**Metabolite changes four hours after methionine removal in met6 yeast (HILIC, positive mode)**

Yeast lacking MET6, the methionine synthase, were grown with methionine, then washed and moved to methionine-free medium. Polar metabolites four hours later were compared with cells at the time of removal. Loss of methionine depletes S-adenosylmethionine (SAM), which the study links to reduced mitochondrial protein lipoylation and to a shift of TCA-cycle carbon toward amino acid synthesis.

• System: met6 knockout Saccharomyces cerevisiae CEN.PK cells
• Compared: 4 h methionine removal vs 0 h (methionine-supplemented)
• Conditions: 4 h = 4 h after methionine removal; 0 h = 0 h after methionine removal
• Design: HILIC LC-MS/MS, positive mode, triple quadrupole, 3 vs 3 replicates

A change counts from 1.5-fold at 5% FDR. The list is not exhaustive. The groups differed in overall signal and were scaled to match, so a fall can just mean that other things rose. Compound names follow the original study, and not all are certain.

Of 121 compounds tested, 39 were higher and 12 lower in “4 h” than in “0 h”.

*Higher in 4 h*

| name | fold | consistent replicates |
| --- | --- | --- |
| Valine | 23-fold | 3/3 |
| Cytidine | 22-fold | 3/3 |
| 1-Methylnicotinamide | 21-fold | 3/3 |
| Guanosine | 19-fold | 3/3 |
| 7-Methylguanosine | 17-fold | 3/3 |
| Glutamine | 15-fold | 3/3 |
| Homocysteine | 9.5-fold | 3/3 |
| Tyrosine | 8.5-fold | 3/3 |
| S-Methylcysteine | 8.3-fold | 3/3 |
| Pipecolic acid | 8.3-fold | 3/3 |
| Phenylalanine | 7.9-fold | 3/3 |
| Tryptophan | 7.9-fold | 3/3 |
| Leucine | 7.5-fold | 3/3 |
| Proline | 7.5-fold | 3/3 |
| Indole | 7-fold | 3/3 |
| Purine | 6.6-fold | 3/3 |
| Kynurenine | 5.9-fold | 3/3 |
| Alanine | 5.7-fold | 3/3 |
| Deoxyguanosine | 5.7-fold | 3/3 |
| Lysine | 5.4-fold | 3/3 |
| Aspartic acid | 5.1-fold | 3/3 |
| Histidine | 4.6-fold | 3/3 |
| Guanine | 4.4-fold | 3/3 |
| Glutamic acid | 4.2-fold | 3/3 |
| Asparagine | 4.1-fold | 3/3 |
| Sarcosine | 3.9-fold | 3/3 |
| N-Acetylputrescine | 3.7-fold | 3/3 |
| Threonine | 3.5-fold | 3/3 |
| GABA | 3.5-fold | 3/3 |
| N6-Acetyllysine | 3.3-fold | 3/3 |
| N-Acetyllysine | 3.2-fold | 3/3 |
| Ornithine | 2.6-fold | 3/3 |
| Arginine | 2.6-fold | 3/3 |
| Deoxyadenosine | 2.4-fold | 3/3 |
| Ethanolamine | 2.4-fold | 3/3 |
| Serine | 2.2-fold | 3/3 |
| 1-Methyladenosine | 2.1-fold | 3/3 |
| Imidazoleacetic acid | 2.1-fold | 3/3 |
| Argininosuccinic acid | 1.8-fold | 3/3 |

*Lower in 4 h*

| name | fold | consistent replicates |
| --- | --- | --- |
| Methionine | 68-fold | 3/3 |
| Methionine sulfoxide | 23-fold | 3/3 |
| 5'-Methylthioadenosine | 9-fold | 3/3 |
| Malonyl-CoA | 6.4-fold | 3/3 |
| AICAR | 6.4-fold | 3/3 |
| S-Adenosylmethionine | 5.2-fold | 3/3 |
| Xanthylic acid | 4.2-fold | 2/2 |
| Propionyl-CoA | 3.9-fold | 3/3 |
| Adenine | 3.8-fold | 3/3 |
| Cystathionine | 3.2-fold | 3/3 |
| Putrescine | 2.8-fold | 3/3 |
| Glutathione | 2.8-fold | 3/3 |

Methionine, its sulfoxide, SAM and 5'-methylthioadenosine fall steeply. Many amino acids rise several-fold, including valine, glutamine, leucine, proline and aromatic amino acids, as do nucleosides such as cytidine and guanosine. Equal cell amounts were extracted, yet overall signal was higher at this time, so part of the broad rise may reflect cells accumulating metabolites as growth slows.